Glycine max LOC100799288, Uncharacterized protein

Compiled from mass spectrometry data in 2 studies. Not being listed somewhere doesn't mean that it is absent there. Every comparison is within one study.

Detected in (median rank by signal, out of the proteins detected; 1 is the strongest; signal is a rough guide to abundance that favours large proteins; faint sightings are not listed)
• miso (microbial community with Glycine max) — no. 210 of 1200 (1 study)
• tempeh (microbial community with Glycine max) — no. 240 of 1100 (1 study)
• leaf — no. 2600 of 7200 (1 study)